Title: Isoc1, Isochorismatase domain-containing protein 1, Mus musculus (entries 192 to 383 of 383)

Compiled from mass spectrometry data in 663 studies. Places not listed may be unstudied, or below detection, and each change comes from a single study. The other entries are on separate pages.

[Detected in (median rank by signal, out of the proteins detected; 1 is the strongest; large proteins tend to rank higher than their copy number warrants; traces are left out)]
  cytotoxic T cells  rank 2400 of 6600 (5 studies, 1700 to 2600)
  cerebral cortex  rank 2400 of 6600 (9 studies, middle half 2100 to 2900)
  dentate gyrus granule cell layer  rank 1800 of 3700 (1 study)
  MII oocytes  rank 2100 of 5200 (2 studies, 1800 to 2500)
  brain endothelial cells  rank 2100 of 4900 (4 studies, 1700 to 2400)
  bone marrow-derived dendritic cells  rank 1700 of 3200 (1 study)
  back skin dermis  rank 1300 of 1900 (1 study)
  late 1-cell embryo  rank 2200 of 5200 (2 studies, 2000 to 2400)
  reprogrammed hepatocytes  rank 1900 of 3800 (1 study)
  ear dermis  rank 1300 of 2000 (1 study)
  oocytes and preimplantation embryos  rank 1600 of 2600 (1 study)
  intestinal epithelial cells  rank 2600 of 7300 (1 study)
  full-grown oocytes  rank 1900 of 3800 (2 studies, 1700 to 2000)
  femur  rank 2400 of 6200 (1 study)
  cortical GFP-negative cells  rank 1700 of 3200 (1 study)
  peritoneal mast cells  rank 2100 of 4700 (1 study)
  brain  rank 2400 of 5800 (32 studies, middle half 1700 to 2800)
  thalamus  rank 2900 of 8800 (1 study)
  lung fibroblasts  rank 2600 of 7100 (1 study)
  3T3-L1 adipocytes  rank 1700 of 3000 (1 study)
  LM3 cells  rank 2400 of 5800 (1 study)
  circle of Willis  rank 2000 of 4000 (1 study)
  cerebrospinal fluid  rank 1700 of 2800 (1 study)
  hepatocytes  rank 2000 of 3900 (5 studies, 680 to 2200)
  colon (Mus musculus with Citrobacter rodentium)  rank 2200 of 4700 (1 study)
  hippocampal neurons  rank 2700 of 7300 (2 studies, 1900 to 3600)
  bone marrow-derived macrophages (Mus musculus with Mycobacterium avium)  rank 1500 of 2100 (1 study)
  blood myeloid cells  rank 2500 of 6000 (1 study)
  tail tendon  rank 1500 of 2300 (1 study)
  hippocampus  rank 2300 of 5100 (24 studies, middle half 1700 to 3000)
  gastruloids  rank 2300 of 5000 (1 study)
  cortical astrocytes  rank 2600 of 6500 (1 study)
  striatum  rank 2500 of 5700 (7 studies, 800 to 3000)
  cultured hippocampal neurons  rank 2200 of 4400 (1 study)
  pluripotent stem cells  rank 2800 of 7000 (1 study)
  dorsal root ganglion  rank 2900 of 7900 (3 studies, 2800 to 3000)
  macrophages  rank 2500 of 5500 (2 studies, 2100 to 2900)
  mesangial cells  rank 2000 of 3500 (1 study)
  hematopoietic progenitor cells  rank 2700 of 6600 (1 study)
  C2C12 cells  rank 2600 of 6100 (2 studies, 2500 to 2800)
  embryo  rank 2500 of 5400 (2 studies, 2400 to 2700)
  B16-F10 cells  rank 3000 of 7400 (1 study)
  Th17 cells  rank 2300 of 4600 (2 studies, 1800 to 2900)
  liver endothelial cells  rank 2200 of 4100 (1 study)
  lens  rank 2000 of 3200 (1 study)
  cortical neurons (Mus musculus with West Nile virus)  rank 2500 of 4800 (1 study)
  embryonic stem cells  rank 2500 of 5000 (21 studies, middle half 2100 to 3000)
  round spermatids  rank 2800 of 6100 (2 studies)
  iKras PDAC cells  rank 2500 of 5100 (1 study)
  induced regulatory T cells  rank 2200 of 3800 (1 study)
  NIH-3T3 cells  rank 2600 of 5300 (6 studies, 1900 to 3500)
  lymph node T cells  rank 3100 of 7000 (1 study)
  Hepa 1-6 cells  rank 2900 of 6100 (2 studies, 2800 to 3000)
  colon epithelial cells  rank 2800 of 5800 (4 studies, 2300 to 2900)
  sperm  rank 2500 of 4600 (2 studies, 2500 to 2600)
  Y1 cells  rank 2200 of 3400 (1 study)
  mIMCD3 cells  rank 2800 of 5400 (1 study)
  embryonic fibroblasts  rank 3100 of 6700 (15 studies, middle half 2500 to 3800)
  aorta  rank 2500 of 4400 (3 studies, 2300 to 2700)
  primary myoblasts  rank 3000 of 6000 (1 study)
  ventral tegmental area  rank 2200 of 3200 (1 study)
  activated CD4+ T cells  rank 2700 of 4800 (1 study)
  LLC cells  rank 2900 of 5500 (1 study)
  fibroblasts  rank 3600 of 7900 (1 study)
  diaphragm  rank 3200 of 6100 (1 study)
  NCU10K cells  rank 2400 of 3600 (1 study)
  lung adenocarcinoma cells  rank 3100 of 5500 (1 study)
  AML12 cells  rank 2700 of 4100 (3 studies, 1400 to 3100)
  B16 cells  rank 3100 of 5600 (1 study)
  prefrontal cortex  rank 3300 of 6200 (3 studies, 2600 to 4000)
  frontal cortex  rank 3200 of 5400 (2 studies, 2800 to 3500)
  NSC-34 cells  rank 3400 of 6300 (1 study)
  CGR8 cells  rank 3400 of 6000 (1 study)
  colon epithelium (Mus musculus with Citrobacter rodentium)  rank 3500 of 6300 (1 study)
  bone marrow inflammatory monocytes  rank 3600 of 6700 (1 study)
  CLU177 cells  rank 2800 of 4100 (1 study)
  liver-recruited macrophages  rank 3100 of 4600 (1 study)
  small cell lung cancer cells  rank 3600 of 5700 (1 study)
  calvarial osteoblasts  rank 3300 of 4800 (1 study)
  MH22a cells  rank 4000 of 6300 (1 study)
  mammary xenograft tumor (Homo sapiens with Mus musculus)  rank 5300 of 8100 (1 study)

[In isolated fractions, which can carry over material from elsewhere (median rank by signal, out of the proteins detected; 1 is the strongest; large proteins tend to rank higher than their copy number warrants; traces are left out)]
  T-cell blasts, T-cell immunological synaptosomes  rank 56 of 3300 (1 study)
  cortical cultures, culture medium (Mus musculus with Human alphaherpesvirus 1)  rank 160 of 2600 (1 study)
  cortical cultures, culture medium  rank 290 of 2500 (1 study)
  gonadal white adipocytes, culture medium  rank 600 of 6900 (1 study)
  liver, cytoplasm  rank 840 of 6600 (1 study)
  liver, extracellular vesicles  rank 400 of 1400 (1 study)
  cortical neuron neurites, neurites  rank 750 of 4500 (1 study)
  bone marrow, cytoplasm  rank 980 of 7300 (1 study)
  brain microvessels, microvascular fragments  rank 1100 of 9100 (1 study)
  heart left ventricle, soluble fraction  rank 800 of 3800 (1 study)
  intestinal organoids, mitochondria  rank 760 of 2700 (1 study)
  liver, membranes  rank 870 of 3500 (1 study)
  mesothelial cells, cytosol  rank 1000 of 4200 (1 study)
  bone marrow neutrophils, neutrophil extracellular traps  rank 1100 of 4600 (1 study)
  bone marrow neutrophils, neutrophil extracellular traps (Mus musculus with SFTS virus)  rank 1100 of 4200 (1 study)
  cortical neuron soma, soma  rank 1500 of 5800 (1 study)
  embryonic stem cells, nucleus  rank 1200 of 4200 (1 study)
  hippocampus, cytosol  rank 1800 of 7800 (1 study)
  lung, nuclear extract  rank 2200 of 7400 (1 study)
  cerebral cortex, cytosol  rank 2400 of 8200 (1 study)

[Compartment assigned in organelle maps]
  cytosol  E14TG2a cells
  cytoplasm  liver

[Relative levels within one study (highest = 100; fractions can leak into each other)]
  right atrium 100, left atrium 98, right ventricle 74, left ventricle 40
  podocytes 100, glomerular endothelial cells 39, mesangial cells 25
  liver 100, kidney 81, brain 31
  thymus 100, spleen 55, kidney 41
  blastocyst 100, 4-cell embryo 59, morula 57, 8-cell embryo 57, down to MII oocytes 46
  cultured microglia 100, microglia 73, BV-2 cells 29
  liver 100, kidney 73, brain 43
  gonadal adipose tissue 100, subcutaneous white adipose tissue 77, large intestine 71, stomach 65, down to brain 22
  paw skin 100, sciatic nerve 96, dorsal spinal cord 67, dorsal root ganglion 33
  fractions of neural stem cells: cytosol 100, whole 50, nucleus 11
  olfactory bulb 100, tectum 86, septum 81, striatum 67, down to hippocampus 24

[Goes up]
  blastocyst vs full-grown oocyte — blastocysts from C57BL/6J female x PWK/PhJ male mice, cultured in vitro from 8-cell embryos vs full-grown oocytes of C57BL/6J female mice — 2.6-fold (n=2)
  12 days after Trypanosoma brucei brucei infection vs before infection, in haptoglobin-knockout mice — blood plasma of haptoglobin-knockout mice — 2.6-fold (n=3)
  LPS (48 h) vs untreated, wild type — bone marrow-derived macrophages from mice — 2.7-fold (n=3)
  Emc3 knockout vs floxed control — brown adipose tissue of mice — 1.5-fold (n=3)
  T-cadherin siRNA vs control siRNA — C2C12 mouse myotubes — 1.7-fold (n=4)
  sorafenib vs DMSO — C2C12 mouse myotubes — 2.4-fold (n=3)
  DSS-induced colitis vs healthy control — colon of adult C57BL/6 mice — 1.5-fold (n=2)
  day 3 vs day 0 of reprogramming, wild-type — mouse embryonic fibroblasts and early iPSC colonies during reprogramming with Yamanaka factors — 3.1-fold (n=3)
  72 h of epiblast-like cell induction vs untreated — mouse embryonic stem cells (E14TG2a) differentiated towards epiblast-like cells — 1.5-fold (n=4)
  120 h vs 0 h — mouse embryonic stem cell-derived gastruloids — 1.8-fold (n=3)
  differentiated enterocyte-like state (Wnt inhibition with IWP-2) vs crypt-like state (Wnt stimulation with CHIR99021) — mini-gut organoids grown from mouse Lgr5+ intestinal stem cells in Matrigel — 3.2-fold (n=3)
  differentiated (Wnt inhibition, IWP-2) vs crypt-like (Wnt stimulation, CHIR99021) — mini-gut organoids grown in Matrigel from mouse Lgr5+ intestinal stem cells — 3.1-fold (n=3)
  ethanol vs untreated, in Bbs4 knockout cells — mouse kidney medullary (KM) cells — quantified only in Bbs4 KO EtOH (n=3)
  NPLC0393 vs no NPLC0393, both with CCl4 — liver of male C57BL/6 mice — 1.3-fold (n=3)
  Neisseria OMVs (50 µg/mL, 24 h) vs PBS — mouse macrophages in culture — 1.5-fold (n=3)
  Ndufs4 knockout vs non-targeting control — allograft tumors of mouse melanoma cells grown in C57BL/6 mice — 2.3-fold (n=4)
  smooth muscle-specific LRP1 knockout vs wild type — superior mesenteric artery of 14-week-old mice — 2.3-fold (n=4)
  human aromatase overexpression (AROM+) vs wild type — testis of 11-month-old male mice — 2.8-fold (n=3)

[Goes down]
  activated vs naive — primary B cells from mouse lymph nodes — 1.6-fold (n=3)
  LPS and IL-4 (24 h) vs naive — CD19+ B cells sorted from lymph nodes of adult C57BL/6 mice — 1.5-fold (n=3)
  anti-CD40 + IL-4 (40 h) vs naive — B cells purified from lymph nodes of adult C57BL/6 mice — 2-fold (n=3)
  anti-IgM (40 h) vs naive — B cells purified from lymph nodes of adult C57BL/6 mice — 2.1-fold (n=3)
  anti-IgM + anti-CD40 (40 h) vs naive — B cells purified from lymph nodes of adult C57BL/6 mice — 2.2-fold (n=3)
  anti-IgM + anti-CD40 + IL-4 (40 h) vs naive — B cells purified from lymph nodes of adult C57BL/6 mice — 2.6-fold (n=3)
  anti-IgM + IL-4 (40 h) vs naive — B cells purified from lymph nodes of adult C57BL/6 mice — 2.5-fold (n=3)
  4 weeks vs 1 week of age — brain of C57BL/6J mice — 2.7-fold (n=9)
  Acly shRNA knockdown vs control — mouse C3H10T1/2 cells — 1.5-fold (n=3)
  CD3/CD28 activation for 24 h vs non-stimulated, empty vector — primary CD4+ T cells from mice transduced with an empty vector — 1.6-fold (n=4)
  CD3/CD28 activation for 48 h vs non-stimulated, empty vector — primary CD4+ T cells from mice transduced with an empty vector — 2-fold (n=4)
  CD3/CD28 stimulation for 48 h vs not stimulated, Foxk1 knockout — CD8+ T cells from wild-type mice — 1.7-fold (n=4)
  wild-type C. rodentium-attached cells (6 dpi) vs uninfected — EpCAM+ colonic epithelial cells sorted from distal colon of C57BL/6 mice — 1.4-fold (n=3)
  CHIR99021 only (PD0325901 withdrawn) for 3 days vs 2iL — mouse E14Tg2a embryonic stem cells — 1.7-fold (n=3)
  8 weeks high-fat diet vs 8 weeks regular chow — epididymal visceral white adipose tissue of mice — 2.1-fold (n=5)
  4 weeks high-fat diet then 4 weeks chow vs 8 weeks regular chow — epididymal visceral white adipose tissue of mice — 2.3-fold (n=5)
  COX10 knockout vs wild type — gastrocnemius muscle of adult male mice — 2.4-fold (n=3)
  Bud23 knockout (Mck-Cre) vs Cre-negative littermate control — hearts of 26-day-old Bud23 fl/fl mice — 1.8-fold (n=3)
  cardiac-specific Cox10 knockout vs wild type — heart of young mice — 1.9-fold (n=5)
  Rbm20 P635L knock-in vs wild type — NP-40 soluble fraction of left ventricles of 14-17 week old mice — 1.5-fold (n=6)
  Rbm20 R636Q knock-in vs wild type — NP-40 soluble fraction of left ventricles of 14-17 week old mice — 1.9-fold (n=6)
  day 4 neutrophils vs day 0 progenitors, control cells — neutrophils differentiated from mouse Hoxb8 cells for 4 days vs mouse Hoxb8 cell-derived progenitors, before differentiation — 3-fold (n=3)
  wild-type Citrobacter rodentium infection vs uninfected — intestinal epithelial cells isolated from the colon of mice — 1.4-fold (n=2)
  DEN-induced tumor vs saline-treated liver — mitochondria isolated from liver of adult C3H/HeJ mice — 3.7-fold (n=8)
  SEKI melanoma xenograft cachexia vs tumour-free controls, females — liver of BALB/c nude mice — 1.5-fold (n=2)
  SEKI melanoma xenograft cachexia vs tumour-free controls, males — liver of BALB/c nude mice — 1.6-fold (n=2)
  CCl4 vs olive oil control — liver of male C57BL/6 mice — 1.3-fold (n=3)
  hepatocyte Tsc1 knockout with RagA GTP vs wild type — livers of adult female mice after 24 h fasting — 1.4-fold (n=4)
  liver-specific Lonp1 knockout vs wild type — liver of mice — 2.3-fold (n=3)
  24 h activation with anti-CD3/CD28 vs resting, young mice — naive CD4+ T cells purified from spleens of mice — 1.8-fold (n=3)
  postnatal day 5 vs day 2 — oocytes isolated from mouse ovaries — 2.2-fold (n=6)
  beta-cell Vps41 knockout vs floxed control — pancreatic islets of female mice — 2-fold (n=3)
  Pkp2 conditional knockout vs control — right ventricle of mice — 1.4-fold (n=5)
  activated (CD11a-positive) vs control (CD11a-negative) CD4+ T cells, in wild-type mice — flow-sorted splenic CD4+ T cells from Plasmodium chabaudi-infected mice at day 6 of infection — 1.8-fold (n=3)
  activated (CD11a-positive) vs control (CD11a-negative) CD4+ T cells, in P2rx7 knockout mice — flow-sorted splenic CD4+ T cells from Plasmodium chabaudi-infected mice at day 6 of infection — 1.9-fold (n=3)

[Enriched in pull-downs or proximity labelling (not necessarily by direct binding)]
  microcystin-LR beads vs empty beads, double knockout cells — microcystin-LR bead pull-downs from mouse embryonic fibroblasts — 4.6-fold (n=3)
  Anxa1-Cre APEX2 pull-down vs Cre-negative control, Lrrk2 G2019S vehicle — streptavidin pull-downs of APEX2-biotinylated proteins from the striatum of adult mice with Anxa1-Cre-targeted dopamine axons — 18-fold (n=3)

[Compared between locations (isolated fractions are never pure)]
  brain capillary fraction vs whole brain lysate — Mus musculus — 4.6-fold lower (n=4)
  cerebellum vs frontal cortex — Mus musculus — 2-fold higher (n=8)
  GFP-positive interneurons vs GFP-negative cells, both from sham mice — Mus musculus — 1.7-fold higher (n=6)
  cTECs vs mTECs — Mus musculus — 1.6-fold higher (n=3)
  dorsal spinal cord vs dorsal root ganglia — Mus musculus — 2.1-fold higher (n=6)
  kidney vs brain — Mus musculus — 2.5-fold higher (n=2)
  kidney vs brain — Mus musculus — 1.7-fold higher (n=2)
  abscess vs cortex, 4 days post infection — Mus musculus — 2.5-fold lower (n=3)
  left atrium vs left ventricle — heart tissue of mice — 2.5-fold higher (n=3)
  liver vs brain — Mus musculus — 3.2-fold higher (n=2)
  liver vs brain — Mus musculus — 2.3-fold higher (n=2)
  lung vs liver, ZT7 — Mus musculus nuclear extract — 1.9-fold higher (n=3)
  nucleus vs whole cell input — mouse neural stem cells — 4.3-fold lower (n=4)
  nucleus vs cytosol — mouse neural stem cells — 8.8-fold lower (n=4)
  pDC vs cDC1 — Mus musculus — 1.7-fold lower (n=4)
  podocytes vs endothelial cells — Mus musculus — 2.4-fold higher (n=5)
  epithelial cell-enriched fraction vs whole jejunum tissue — Mus musculus — 1.6-fold lower (n=9)
  TIS vs parental cell lysate — Mus musculus T-cell blasts — 2.8-fold lower (n=3)
  exosomes vs parental cell lysate — Mus musculus T-cell blasts — 350-fold higher (n=3)
  TIS vs parental cell lysate — Mus musculus T-cell blasts — 170-fold higher (n=3)
  tendon vs muscle-tendon junction — soleus muscle of mice, dissected into parts — quantified only in tendon (n=4)
  thymus vs spleen — Mus musculus — 1.5-fold higher (n=3)

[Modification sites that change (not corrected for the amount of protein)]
  Y131 phosphotyrosine (Q91V64): Fgfr2 lacking exon 18 vs full-length Fgfr2 — mouse NMuMG mammary epithelial cells stably expressing the indicated construct — 1.7-fold lower (n=3)